# Proteome of peripheral blood cells from human chronic lymphocytic leukemia patients [1-351 of 4927]

Chronic lymphocytic leukemia (CLL) is a cancer of mature B lymphocytes that accumulate in the blood, bone marrow and lymphoid organs. Cells were taken from the blood of many patients, whose tumours differ in IGHV mutation status, trisomy 12 and other genetic lesions, and who were sampled before or after their first treatment. Their whole-cell proteins were measured sample by sample and are combined here into one profile.

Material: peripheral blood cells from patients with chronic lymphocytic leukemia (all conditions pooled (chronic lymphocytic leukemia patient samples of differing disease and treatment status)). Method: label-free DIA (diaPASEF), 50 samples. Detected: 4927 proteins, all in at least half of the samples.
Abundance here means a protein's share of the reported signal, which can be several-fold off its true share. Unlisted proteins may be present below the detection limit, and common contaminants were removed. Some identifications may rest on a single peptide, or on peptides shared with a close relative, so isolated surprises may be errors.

1. ACTB [P60709]  15000 ppm
2. PPIA [P62937]  11000 ppm
3. H2BC17 [P23527]  10000 ppm
4. HNRNPA2B1 [P22626]  8800 ppm
5. VIM [P08670]  7800 ppm
6. HNRNPK [P61978]  7700 ppm
7. H2AC4/H2AC25/H2AC6 [P04908]  7200 ppm
8. PFN1 [P07737]  6800 ppm
9. H2BC12/H2BC12L/H2BC5/… [O60814]  6500 ppm
10. RDX [P35241]  5900 ppm
11. PKM [P14618]  5900 ppm
12. LCP1 [P13796]  5700 ppm
13. MDH2 [P40926]  5500 ppm
14. CFL1 [P23528]  5500 ppm
15. ENO1 [P06733]  5200 ppm
16. TPI1 [P60174]  5100 ppm
17. ALDOA [P04075]  4900 ppm
18. PEBP1 [P30086]  4800 ppm
19. ATP5F1A [P25705]  4700 ppm
20. HSP90AB1 [P08238]  4600 ppm
21. LMNB1 [P20700]  4600 ppm
22. H1-5 [P16401]  4500 ppm
23. H1-3 [P16402]  4200 ppm
24. H4C1 [P62805]  4200 ppm
25. H2AC21 [Q8IUE6]  4100 ppm, found in 47 of 50
26. HNRNPD [Q14103]  4000 ppm
27. ATP5F1B [P06576]  4000 ppm
28. PRDX1 [Q06830]  3800 ppm
29. HNRNPC [P07910]  3800 ppm
30. TMPO [P42167]  3600 ppm
31. HSPA1A/HSPA1B [P0DMV8]  3500 ppm
32. RAN [P62826]  3500 ppm
33. MIF [P14174]  3400 ppm
34. HSPA8 [P11142]  3400 ppm
35. RPS27A [P62979]  3200 ppm
36. TUBB4B [P68371]  3200 ppm
37. TUBA1A [Q71U36]  3100 ppm
38. CAP1 [Q01518]  3000 ppm
39. DDX39B [Q13838]  3000 ppm
40. HSPE1 [P61604]  3000 ppm
41. RPS3 [P23396]  3000 ppm
42. CORO1A [P31146]  3000 ppm
43. YWHAZ [P63104]  2900 ppm
44. PGK1 [P00558]  2900 ppm
45. LTA4H [P09960]  2900 ppm
46. EEF1A1 [P68104]  2800 ppm
47. PTMA [P06454]  2800 ppm
48. PCBP2 [Q15366]  2700 ppm
49. TALDO1 [P37837]  2600 ppm
50. PCBP1 [Q15365]  2600 ppm
51. SLC25A6 [P12236]  2600 ppm
52. ARHGDIB [P52566]  2600 ppm
53. GAPDH [P04406]  2500 ppm
54. XRCC6 [P12956]  2500 ppm
55. YWHAB [P31946]  2500 ppm
56. TPM4 [P67936]  2500 ppm
57. XRCC5 [P13010]  2500 ppm
58. MDH1 [P40925]  2400 ppm
59. TMSB10 [P63313]  2400 ppm
60. CALM1/CALM2/CALM3 [P0DP23]  2400 ppm
61. EEF2 [P13639]  2400 ppm
62. CS [O75390]  2400 ppm
63. SRSF1 [Q07955]  2400 ppm
64. HSPD1 [P10809]  2300 ppm
65. HNRNPU [Q00839]  2200 ppm
66. SUB1 [P53999]  2100 ppm
67. LDHA [P00338]  2100 ppm
68. RPS14 [P62263]  2100 ppm
69. HSP90AA1 [P07900]  2100 ppm
70. DDX17 [Q92841]  2100 ppm
71. RPS28 [P62857]  2100 ppm
72. MYH9 [P35579]  2000 ppm
73. H3C1/H3-3A/H3C15 [P68431]  2000 ppm
74. AHNAK [Q09666]  2000 ppm
75. PRDX6 [P30041]  2000 ppm
76. CALR [P27797]  2000 ppm
77. ACTR3 [P61158]  2000 ppm
78. RACK1 [P63244]  2000 ppm
79. NCL [P19338]  2000 ppm
80. HNRNPH1 [P31943]  2000 ppm
81. SFPQ [P23246]  2000 ppm
82. PGAM1 [P18669]  2000 ppm
83. ANXA5 [P08758]  1900 ppm
84. TUFM [P49411]  1900 ppm
85. PDIA3 [P30101]  1900 ppm
86. HNRNPA1 [P09651]  1900 ppm
87. GDI2 [P50395]  1900 ppm
88. PARP1 [P09874]  1900 ppm
89. TUBA4A [P68366]  1900 ppm
90. TMT1A [Q9H8H3]  1900 ppm
91. SNU13 [P55769]  1800 ppm
92. SLC25A3 [Q00325]  1800 ppm
93. HNRNPM [P52272]  1800 ppm
94. PHB1 [P35232]  1800 ppm
95. ANXA6 [P08133]  1800 ppm
96. ARPC4 [P59998]  1800 ppm
97. PRDX5 [P30044]  1800 ppm
98. TMSB4X [P62328]  1800 ppm
99. PTPRC [P08575]  1800 ppm
100. MACROH2A1 [O75367]  1800 ppm
101. FUBP1 [Q96AE4]  1800 ppm
102. HLA-A [P04439]  1700 ppm
103. EEF1G [P26641]  1700 ppm
104. ERH [P84090]  1700 ppm
105. APEX1 [P27695]  1700 ppm
106. H1-2 [P16403]  1700 ppm
107. RPS6 [P62753]  1700 ppm
108. RPS18 [P62269]  1700 ppm
109. ERP29 [P30040]  1700 ppm
110. ARHGDIA [P52565]  1700 ppm
111. HSPA2 [P54652]  1700 ppm
112. WDR1 [O75083]  1700 ppm
113. RBMX [P38159]  1700 ppm
114. ILF2 [Q12905]  1600 ppm
115. RPL22 [P35268]  1600 ppm
116. RAB13 [P51153]  1600 ppm, found in 27 of 50
117. TCL1A [P56279]  1600 ppm
118. ANXA2 [P07355]  1600 ppm
119. UBA1 [P22314]  1600 ppm
120. PTPN6 [P29350]  1600 ppm
121. H1-4 [P10412]  1600 ppm
122. LMNB2 [Q03252]  1600 ppm
123. MYL12B/MYL12A [O14950]  1500 ppm
124. FLNA [P21333]  1500 ppm
125. VCP [P55072]  1500 ppm
126. RPLP2 [P05387]  1500 ppm
127. HP1BP3 [Q5SSJ5]  1500 ppm
128. PSME1 [Q06323]  1500 ppm
129. RAC1 [P63000]  1500 ppm
130. SUMO3 [P55854]  1500 ppm
131. RNH1 [P13489]  1500 ppm
132. HMGB2 [P26583]  1500 ppm
133. RPL18 [Q07020]  1500 ppm
134. ANP32A [P39687]  1500 ppm
135. CLIC1 [O00299]  1400 ppm
136. ACO2 [Q99798]  1400 ppm
137. CAPZA1 [P52907]  1400 ppm
138. HNRNPUL2 [Q1KMD3]  1400 ppm
139. MYL6 [P60660]  1400 ppm
140. PPIB [P23284]  1400 ppm
141. HSP90B1 [P14625]  1400 ppm
142. HSPA9 [P38646]  1400 ppm
143. GSTP1 [P09211]  1400 ppm
144. ABHD16B [Q9H3Z7]  1400 ppm, found in 46 of 50
145. EIF4A1 [P60842]  1400 ppm
146. SLC25A5 [P05141]  1400 ppm
147. RPL4 [P36578]  1400 ppm
148. HMGB3 [O15347]  1400 ppm
149. RPL27A [P46776]  1400 ppm
150. APRT [P07741]  1400 ppm
151. RAC2 [P15153]  1400 ppm
152. ARPC1B [O15143]  1300 ppm
153. ATP5MG [O75964]  1300 ppm
154. RPL14 [P50914]  1300 ppm
155. PRDX3 [P30048]  1300 ppm
156. SET [Q01105]  1300 ppm
157. PHB2 [Q99623]  1300 ppm
158. ACADM [P11310]  1300 ppm
159. SOD1 [P00441]  1300 ppm
160. HMGB1 [P09429]  1300 ppm
161. GLUD1 [P00367]  1300 ppm
162. STX7 [O15400]  1300 ppm
163. DEFA1/DEFA3 [P59665]  1200 ppm
164. GNAI2 [P04899]  1200 ppm
165. DHX9 [Q08211]  1200 ppm
166. DEK [P35659]  1200 ppm
167. TKT [P29401]  1200 ppm
168. NPM1 [P06748]  1200 ppm
169. LDHB [P07195]  1200 ppm
170. ANXA11 [P50995]  1200 ppm
171. LASP1 [Q14847]  1200 ppm
172. SH3BGRL [O75368]  1200 ppm
173. GSTO1 [P78417]  1100 ppm
174. ENO3 [P13929]  1100 ppm
175. HADHB [P55084]  1100 ppm
176. RPSA [P08865]  1100 ppm
177. RPL29 [P47914]  1100 ppm
178. CNDP2 [Q96KP4]  1100 ppm
179. EWSR1 [Q01844]  1100 ppm
180. HNRNPL [P14866]  1100 ppm
181. ACTR2 [P61160]  1100 ppm
182. ILF3 [Q12906]  1100 ppm
183. LRRD1 [A4D1F6]  1100 ppm, found in 49 of 50
184. CAPG [P40121]  1100 ppm
185. NME2 [P22392]  1100 ppm
186. RPL5 [P46777]  1100 ppm
187. EZR [P15311]  1100 ppm
188. RPL7A [P62424]  1100 ppm
189. NOP58 [Q9Y2X3]  1100 ppm
190. ELAVL1 [Q15717]  1100 ppm
191. DBI [P07108]  1100 ppm
192. SYNCRIP [O60506]  1100 ppm
193. ARPC5 [O15511]  1000 ppm
194. PTBP1 [P26599]  1000 ppm
195. RPL12 [P30050]  1000 ppm
196. RPS25 [P62851]  1000 ppm
197. HSPA5 [P11021]  1000 ppm
198. ATP5F1D [P30049]  1000 ppm
199. RPS8 [P62241]  1000 ppm
200. ZNF483 [Q8TF39]  1000 ppm, found in 49 of 50
201. COX5B [P10606]  990 ppm
202. LGALS1 [P09382]  980 ppm
203. KDM4B [O94953]  980 ppm
204. HSD17B10 [Q99714]  970 ppm
205. ACTBL2 [Q562R1]  970 ppm
206. ALYREF [Q86V81]  970 ppm
207. DECR1 [Q16698]  960 ppm
208. H2AZ1/H2AZ2 [P0C0S5]  960 ppm
209. ESYT1 [Q9BSJ8]  940 ppm
210. RPS19 [P39019]  930 ppm
211. RPL6 [Q02878]  930 ppm
212. FUS [P35637]  930 ppm
213. PARK7 [Q99497]  930 ppm
214. UBE2V1 [Q13404]  930 ppm
215. YWHAE [P62258]  920 ppm
216. GANAB [Q14697]  920 ppm
217. U2AF2 [P26368]  920 ppm
218. DBNL [Q9UJU6]  920 ppm
219. RPL11 [P62913]  910 ppm
220. RPS12 [P25398]  910 ppm
221. RHOA [P61586]  910 ppm
222. RPL7 [P18124]  900 ppm
223. RPL23A [P62750]  900 ppm
224. TUBB [P07437]  900 ppm
225. KHSRP [Q92945]  890 ppm
226. HBB [P68871]  890 ppm
227. S100A4 [P26447]  880 ppm
228. SH3BGRL3 [Q9H299]  880 ppm
229. RPS15A [P62244]  880 ppm
230. SERPINB9 [P50453]  870 ppm
231. MAPK1IP1L [Q8NDC0]  860 ppm
232. PTGES3 [Q15185]  860 ppm
233. MRTO4 [Q9UKD2]  860 ppm
234. CSK [P41240]  860 ppm
235. ATP5F1C [P36542]  860 ppm
236. AHCY [P23526]  840 ppm
237. RPS4X [P62701]  840 ppm
238. RPL18A [Q02543]  840 ppm
239. CYCS [P99999]  840 ppm
240. ALDH9A1 [P49189]  830 ppm
241. LYZ [P61626]  830 ppm
242. ATP5PO [P48047]  830 ppm
243. ATP5ME [P56385]  830 ppm
244. ETFB [P38117]  820 ppm
245. CCT3 [P49368]  820 ppm
246. PRKDC [P78527]  820 ppm
247. HVCN1 [Q96D96]  810 ppm
248. RPL30 [P62888]  800 ppm
249. SARNP [P82979]  800 ppm
250. RPS2 [P15880]  790 ppm
251. HSP90AB4P [Q58FF6]  790 ppm
252. ARL6IP5 [O75915]  780 ppm
253. IL16 [Q14005]  780 ppm
254. CD74 [P04233]  780 ppm
255. RPS5 [P46782]  780 ppm
256. TLN1 [Q9Y490]  780 ppm
257. HBG1 [P69891]  770 ppm
258. SNRNP70 [P08621]  770 ppm
259. PSMA6 [P60900]  770 ppm
260. MECP2 [P51608]  770 ppm
261. SNRPD3 [P62318]  770 ppm
262. PRKCB [P05771]  760 ppm
263. STIP1 [P31948]  760 ppm
264. MAGOH/MAGOHB [P61326]  760 ppm
265. RPL17 [P18621]  760 ppm
266. YWHAG [P61981]  750 ppm
267. SRP9 [P49458]  740 ppm
268. TAGLN2 [P37802]  730 ppm
269. ECH1 [Q13011]  720 ppm
270. NOP56 [O00567]  720 ppm
271. ACTN1 [P12814]  720 ppm
272. SEPTIN7 [Q16181]  710 ppm
273. YWHAQ [P27348]  710 ppm
274. GMFG [O60234]  710 ppm
275. CAPN1 [P07384]  700 ppm
276. RPL13 [P26373]  700 ppm
277. RPLP1 [P05386]  700 ppm
278. CBX3 [Q13185]  700 ppm
279. CCT8 [P50990]  690 ppm
280. PGLS [O95336]  690 ppm
281. TRIM28 [Q13263]  690 ppm
282. DLST [P36957]  690 ppm
283. SRSF3 [P84103]  690 ppm
284. HNRNPA3 [P51991]  680 ppm
285. HCLS1 [P14317]  680 ppm
286. GOT2 [P00505]  680 ppm
287. TPM3 [P06753]  670 ppm
288. FBL [P22087]  660 ppm
289. SHMT2 [P34897]  660 ppm
290. ACTG1 [P63261]  660 ppm
291. CLTC [Q00610]  650 ppm
292. MSN [P26038]  650 ppm
293. DAZAP1 [Q96EP5]  650 ppm
294. RAB7A [P51149]  650 ppm
295. SNRPA1 [P09661]  650 ppm
296. FERMT3 [Q86UX7]  640 ppm
297. RAB11B [Q15907]  640 ppm
298. RPL13A [P40429]  640 ppm
299. FKBP1A [P62942]  640 ppm
300. RPL15 [P61313]  640 ppm
301. HSPA4 [P34932]  630 ppm
302. CCT2 [P78371]  630 ppm
303. ADH5 [P11766]  630 ppm
304. PDHA1 [P08559]  630 ppm
305. SQOR [Q9Y6N5]  630 ppm
306. NAGK [Q9UJ70]  630 ppm
307. GRB2 [P62993]  630 ppm
308. NACA [E9PAV3]  630 ppm
309. COX7A2 [P14406]  620 ppm
310. LSP1 [P33241]  620 ppm
311. TUBB2A [Q13885]  620 ppm
312. VDAC1 [P21796]  620 ppm
313. SRSF7 [Q16629]  620 ppm
314. PGD [P52209]  610 ppm
315. COX17 [Q14061]  610 ppm
316. MT-CO2 [P00403]  610 ppm
317. IDH2 [P48735]  610 ppm
318. CAND1 [Q86VP6]  610 ppm
319. NONO [Q15233]  610 ppm
320. UBE2I [P63279]  610 ppm
321. RCC2 [Q9P258]  600 ppm
322. IGKC [P01834]  600 ppm, found in 42 of 50
323. UQCRC1 [P31930]  600 ppm
324. ST13 [P50502]  600 ppm
325. RBBP4 [Q09028]  600 ppm
326. IQGAP1 [P46940]  600 ppm
327. SNRPD2 [P62316]  590 ppm
328. PDCD4 [Q53EL6]  590 ppm
329. RPLP0 [P05388]  580 ppm
330. SUCLG1 [P53597]  580 ppm
331. SWAP70 [Q9UH65]  580 ppm
332. SLC25A11 [Q02978]  580 ppm
333. HADHA [P40939]  580 ppm
334. G6PD [P11413]  580 ppm
335. RPS11 [P62280]  580 ppm
336. FKBP1B [P68106]  580 ppm, found in 28 of 50
337. SF3B1 [O75533]  570 ppm
338. PSMA1 [P25786]  560 ppm
339. GPI [P06744]  560 ppm
340. PA2G4 [Q9UQ80]  560 ppm
341. EEF1D [P29692]  560 ppm
342. TCP1 [P17987]  550 ppm
343. GRHPR [Q9UBQ7]  550 ppm
344. CCT4 [P50991]  550 ppm
345. PDIA6 [Q15084]  550 ppm
346. H2AC11/H2AC7/H2AC20/… [P0C0S8]  550 ppm, found in 48 of 50
347. CRYZ [Q08257]  550 ppm
348. PSAP [P07602]  550 ppm
349. SEPTIN9 [Q9UHD8]  540 ppm
350. HDAC1 [Q13547]  540 ppm
351. RPS13 [P62277]  540 ppm

The most abundant proteins are typical of small, cytoplasm-poor lymphocytes: actin and its regulators (profilin-1, cofilin-1), leukocyte-specific cytoskeletal proteins such as plastin-2 and coronin-1A, many core and linker histones, and hnRNP RNA-binding proteins, along with glycolytic enzymes. The platelet integrin alpha-IIb is detected only at a very low level, consistent with slight platelet carry-over in blood-derived samples.